Mus musculus Dolichyl-diphosphooligosaccharide--protein glycosyltransferase subunit STT3A (Stt3a) (entries 1 to 217 of 435)

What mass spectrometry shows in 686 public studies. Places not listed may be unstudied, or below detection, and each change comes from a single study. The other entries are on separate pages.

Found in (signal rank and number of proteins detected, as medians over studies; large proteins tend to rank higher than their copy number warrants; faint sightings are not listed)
pancreas: no. 150 of 4800 (4 studies, 120 to 250)
blood myeloid cells: no. 210 of 6000 (1 study)
lymph node fibroblastic reticular cells: no. 190 of 2800 (1 study)
gastric epithelial cells: no. 260 of 4400 (1 study)
Paneth cells (Mus musculus with Salmonella enterica): no. 270 of 4600 (1 study)
Paneth cells: no. 280 of 4600 (1 study)
intestinal crypt (Paneth cell-enriched): no. 140 of 1000 (1 study)
proximal colon: no. 350 of 5900 (1 study)
colon epithelium (Mus musculus with Citrobacter rodentium): no. 370 of 6300 (1 study)
pancreatic islets: no. 360 of 5700 (6 studies, 130 to 1000)
sublingual gland: no. 320 of 3900 (1 study)
N9 microglia: no. 450 of 6300 (1 study)
colon epithelial cells: no. 390 of 4700 (5 studies, 230 to 1200)
hematopoietic progenitor cells: no. 470 of 6600 (1 study)
MIN6 cells: no. 460 of 5600 (2 studies, 450 to 470)
IMG microglial cells: no. 540 of 7700 (2 studies, 510 to 570)
B16-F10 cells: no. 530 of 7400 (1 study)
distal colon: no. 480 of 6000 (1 study)
bone marrow-derived dendritic cells (Mus musculus with Murine coronavirus): no. 320 of 2600 (1 study)
hepatoma cells: no. 610 of 8600 (1 study)
intestinal epithelial cells: no. 560 of 7300 (1 study)
blood basophils: no. 400 of 3700 (1 study)
intestinal villus: no. 220 of 1000 (1 study)
skin: no. 500 of 5500 (2 studies, 390 to 620)
small intestine epithelium: no. 460 of 4200 (2 studies, 340 to 570)
periodontal ligament: no. 160 of 500 (1 study)
lineage-negative bone marrow cells: no. 450 of 4000 (1 study)
lacrimal gland: no. 270 of 1500 (1 study)
podocytes: no. 540 of 5500 (2 studies, 450 to 630)
skin fibroblasts: no. 530 of 5400 (1 study)
cortical astrocytes: no. 590 of 6500 (1 study)
lung fibroblasts: no. 620 of 7100 (1 study)
cardiac outflow tract: no. 580 of 6200 (1 study)
tenocytes: no. 580 of 6200 (1 study)
J774A.1 cells: no. 570 of 5900 (1 study)
calvaria: no. 500 of 4600 (1 study)
spermatocytes: no. 630 of 7000 (1 study)
spinal cord macrophages: no. 690 of 8400 (1 study)
stomach: no. 660 of 7700 (3 studies, 490 to 720)
RAW264.7 cells: no. 550 of 5100 (4 studies, 410 to 890)
superior mesenteric artery: no. 380 of 2400 (1 study)
hepatocytes: no. 490 of 3900 (5 studies, 400 to 1800)
spleen: no. 650 of 6600 (11 studies, middle half 600 to 790)
forebrain: no. 700 of 7600 (1 study)
bone marrow inflammatory monocytes: no. 660 of 6700 (1 study)
spinal cord neural stem cells: no. 600 of 5400 (1 study)
NIH-3T3 cells: no. 580 of 4900 (5 studies, 500 to 770)
gonadal white adipocytes: no. 740 of 7600 (1 study)
fibroblasts: no. 680 of 6400 (2 studies, 300 to 1100)
Neuro-2a cells: no. 620 of 5200 (4 studies, 500 to 1100)
BV-2 cells: no. 670 of 6100 (4 studies, 510 to 1100)
γδT17 cells: no. 680 of 6100 (1 study)
large intestine: no. 760 of 7300 (1 study)
colon (Mus musculus with Citrobacter rodentium): no. 610 of 4700 (1 study)
KP-1 cells: no. 540 of 3600 (1 study)
peritoneal macrophages: no. 730 of 6800 (1 study)
forebrain excitatory neurons: no. 610 of 4700 (1 study)
testis: no. 670 of 5500 (8 studies, middle half 550 to 840)
primary hepatocytes: no. 640 of 4900 (2 studies, 430 to 840)
NSC-34 cells: no. 720 of 6300 (1 study)
preosteoclasts: no. 680 of 5600 (1 study)
Hoxb8-derived neutrophils: no. 570 of 3900 (1 study)
reprogrammed hepatocytes: no. 570 of 3800 (1 study)
jejunum: no. 650 of 4500 (4 studies, 460 to 950)
embryonic fibroblasts: no. 680 of 4800 (26 studies, middle half 550 to 1200)
intestinal crypts: no. 600 of 3800 (2 studies, 120 to 1100)
paw skin: no. 820 of 6900 (2 studies, 670 to 970)
cultured microglia: no. 850 of 7000 (1 study)
pancreatic epithelial cells: no. 750 of 5400 (1 study)
colon: no. 600 of 3400 (11 studies, middle half 500 to 740)
pancreatic cancer cells: no. 860 of 7100 (1 study)
glomeruli: no. 1000 of 9700 (1 study)
liver: no. 710 of 4600 (90 studies, middle half 560 to 930)
submandibular gland: no. 650 of 3900 (1 study)
ileum (Mus musculus with Schistosoma mansoni): no. 340 of 1100 (1 study)
B16 cells: no. 780 of 5600 (1 study)
ileum: no. 420 of 1600 (3 studies, 380 to 1100)
bEnd.3 cells: no. 770 of 5300 (2 studies, 770 to 780)
intestinal smooth muscle: no. 330 of 960 (1 study)
Y1 cells: no. 620 of 3400 (1 study)
splenic red pulp macrophages: no. 860 of 6400 (1 study)
thoracic aorta: no. 980 of 7900 (1 study)
immortalized bone marrow-derived macrophages: no. 840 of 5700 (2 studies, 770 to 900)
ovary: no. 930 of 6900 (2 studies, 810 to 1000)
AML cells: no. 850 of 5600 (1 study)
tail tendon: no. 550 of 2300 (1 study)
NCU10K cells: no. 680 of 3600 (1 study)
MEF cells: no. 820 of 5100 (1 study)
mesangial cells: no. 680 of 3500 (1 study)
C2C12 cells: no. 900 of 6100 (2 studies, 860 to 940)
intestinal organoids: no. 780 of 4600 (3 studies, 690 to 1000)
leukemia stem cells: no. 900 of 6100 (2 studies, 840 to 970)
small intestine: no. 900 of 6000 (2 studies, 660 to 1100)
T cells: no. 910 of 6100 (3 studies, 500 to 1300)
thymus: no. 1000 of 7800 (3 studies, 730 to 1000)
KPK cells: no. 700 of 3700 (1 study)
Th2 cells: no. 990 of 7200 (2 studies, 720 to 1300)
cytotoxic T cells: no. 960 of 6600 (5 studies, 750 to 1600)
prostate: no. 660 of 3100 (2 studies, 500 to 830)
Hoxb8 progenitor cells: no. 820 of 4800 (1 study)
microglia: no. 900 of 5600 (10 studies, middle half 640 to 1100)
round spermatids: no. 940 of 6100 (2 studies, 630 to 1300)
immortalized macrophages: no. 860 of 4900 (1 study)
calvarial osteoblasts: no. 850 of 4800 (1 study)
Hoxb8-FL cells: no. 620 of 2600 (1 study)
forearm bone: no. 990 of 6400 (1 study)
BMA3.1A7 cells: no. 920 of 5500 (1 study)
bone marrow-derived macrophages (Mus musculus with Mycobacterium avium): no. 580 of 2100 (1 study)
CD4+ T cells: no. 1000 of 6600 (8 studies, middle half 880 to 2100)
LLC cells: no. 920 of 5500 (1 study)
sperm: no. 820 of 4200 (3 studies, 340 to 1600)
Ba/F3 cells: no. 900 of 4900 (3 studies, 640 to 1500)
osteoclasts: no. 750 of 3400 (1 study)
C2C12 myotubes: no. 780 of 3700 (4 studies, 500 to 1400)
gastruloids: no. 910 of 5000 (1 study)
lymph node T cells: no. 1100 of 7000 (1 study)
glomerular endothelial cells: no. 820 of 4000 (1 study)
pericytes: no. 920 of 5000 (1 study)
LM3 cells: no. 1000 of 5800 (1 study)
forepaw: no. 780 of 3500 (1 study)
activated CD4+ T cells: no. 910 of 4600 (2 studies, 760 to 1100)
B cells: no. 1000 of 6000 (3 studies, 630 to 2900)
alveolar macrophages: no. 860 of 4000 (1 study)
pelvis: no. 1100 of 6100 (1 study)
kidney tubules: no. 1100 of 6100 (2 studies, 1000 to 1100)
pulmonary artery smooth muscle cells: no. 640 of 2200 (1 study)
peritoneal exudate cells: no. 950 of 4700 (1 study)
visceral adipose tissue: no. 1100 of 6300 (2 studies, 860 to 1300)
cortical thymic epithelial cells: no. 750 of 2900 (1 study)
embryonic stem cells: no. 1000 of 5200 (20 studies, middle half 820 to 1500)
CD8+ T cells: no. 1100 of 6600 (13 studies, middle half 1000 to 1700)
MutuDC cells: no. 1100 of 6400 (1 study)
spleen B cells: no. 1100 of 5900 (2 studies, 970 to 1200)
lung: no. 1000 of 5700 (19 studies, middle half 740 to 1400)
T-cell blasts: no. 900 of 4100 (1 study)
dorsal root ganglion: no. 1200 of 7900 (3 studies, 500 to 1400)
natural killer cells: no. 940 of 4600 (2 studies, 660 to 1200)
bone marrow-derived macrophages: no. 840 of 3600 (13 studies, middle half 700 to 920)
head: no. 1100 of 5800 (1 study)
activated B cells: no. 1300 of 7800 (2 studies, 1100 to 1400)
cerebral microvessels: no. 700 of 2300 (1 study)
adipose tissue: no. 1200 of 6500 (1 study)
alveolar type 2 cells: no. 900 of 3700 (1 study)
diaphragm: no. 1200 of 6100 (1 study)
muscle stem cells: no. 1100 of 5900 (2 studies, 1000 to 1300)
bone marrow monocytes: no. 970 of 4100 (1 study)
activated T cells: no. 720 of 2300 (1 study)
epididymal white adipose tissue: no. 1100 of 4800 (3 studies, 590 to 2700)
femur: no. 1200 of 6200 (1 study)
CLU177 cells: no. 980 of 4100 (1 study)
mini-oocytes: no. 1200 of 6000 (1 study)
granulosa cells: no. 870 of 3200 (1 study)
primary neurons: no. 1500 of 9200 (1 study)
kidney glomerulus: no. 1500 of 8800 (1 study)
Th17 cells: no. 1100 of 4600 (2 studies, 870 to 1300)
spinal cord stem cell cultures: no. 1100 of 4900 (1 study)
intestine: no. 1300 of 6000 (4 studies, 620 to 2100)
subcutaneous adipose tissue: no. 1300 of 6200 (2 studies, 950 to 1600)
subcutaneous white adipose tissue: no. 1200 of 5900 (2 studies, 1200 to 1300)
somites: no. 1400 of 7500 (1 study)
trachea: no. 580 of 1300 (1 study)
hippocampal neurons: no. 1400 of 7300 (2 studies, 980 to 1800)
nucleus pulposus: no. 1100 of 4300 (1 study)
sciatic nerve: no. 1300 of 6400 (5 studies, 760 to 2400)
back skin: no. 1000 of 3600 (1 study)
liver-recruited macrophages: no. 1100 of 4600 (1 study)
gonadal adipose tissue: no. 1300 of 6400 (1 study)
anterior presomitic mesoderm: no. 1500 of 7500 (1 study)
kidney: no. 1200 of 5100 (26 studies, middle half 880 to 1500)
pre-B cells: no. 940 of 3100 (1 study)
late 2-cell embryo: no. 1200 of 5200 (2 studies, 1000 to 1400)
peritoneal mast cells: no. 1200 of 4700 (1 study)
AML12 cells: no. 1100 of 4100 (3 studies, 780 to 1500)
embryo: no. 1300 of 5400 (2 studies, 940 to 1600)
colon enterocytes: no. 670 of 1500 (1 study)
brain endothelial cells: no. 1100 of 4300 (5 studies, 660 to 1400)
embryo head: no. 1500 of 7400 (1 study)
liver endothelial cells: no. 1100 of 4100 (1 study)
bone marrow-derived dendritic cells: no. 940 of 2900 (2 studies, 340 to 1500)
astrocytes: no. 1500 of 6800 (2 studies, 1200 to 1700)
Hepa 1-6 cells: no. 1400 of 6100 (2 studies, 1200 to 1500)
posterior presomitic mesoderm: no. 1500 of 7400 (1 study)
back skin dermis: no. 770 of 1900 (1 study)
inhibitory forebrain neurons: no. 1100 of 3800 (1 study)
TtT/GF cells: no. 790 of 2000 (1 study)
blastocyst: no. 1200 of 4200 (3 studies, 870 to 1900)
neural stem cells: no. 1100 of 4000 (3 studies, 920 to 1400)
glomerulus: no. 1200 of 4200 (5 studies, 550 to 3900)
cortex: no. 1500 of 6700 (1 study)
bone marrow: no. 940 of 2600 (5 studies, 540 to 1300)
GT1-7 cells: no. 1100 of 3700 (1 study)
colon absorptive progenitor cells: no. 750 of 1600 (1 study)
colon secretory progenitor cells: no. 620 of 1100 (1 study)
late 1-cell embryo: no. 1300 of 5200 (2 studies, 1200 to 1500)
lung adenocarcinoma cells: no. 1400 of 5500 (1 study)
cortical GFP-negative cells: no. 1200 of 3900 (2 studies, 1100 to 1200)
hepatocellular carcinoma tumor: no. 620 of 1100 (1 study)
MII oocytes: no. 1400 of 5200 (3 studies, 950 to 1600)
naive CD4+ T cells: no. 1200 of 3800 (3 studies, 610 to 1200)
aortic root: no. 930 of 2400 (1 study)
marginal zone B cells: no. 1300 of 4900 (1 study)
lung tumor: no. 1300 of 5000 (2 studies, 900 to 1800)
splenic marginal zone B cells: no. 1300 of 4900 (1 study)
liver sinusoidal endothelial cells: no. 1500 of 6500 (1 study)
4-cell embryo: no. 1100 of 3600 (2 studies, 1000 to 1300)
small cell lung cancer cells: no. 1500 of 5700 (1 study)
cortical cultures: no. 1300 of 4200 (1 study)
cortical cultures (Mus musculus with Human alphaherpesvirus 1): no. 1200 of 4100 (1 study)
RAW264.7 cells (Mus musculus with Streptococcus suis): no. 1000 of 2800 (1 study)
quadriceps muscle: no. 1300 of 4000 (3 studies, 1100 to 2400)
cornea: no. 660 of 1100 (1 study)
cortical neurons: no. 1400 of 5200 (8 studies, middle half 1100 to 2200)
cancer-associated fibroblasts: no. 1500 of 5500 (1 study)
muscle satellite cells: no. 1000 of 2700 (1 study)
activated splenocytes: no. 1400 of 5000 (1 study)
MPC3 cells: no. 1000 of 2500 (1 study)
EpH4 cells: no. 860 of 1800 (1 study)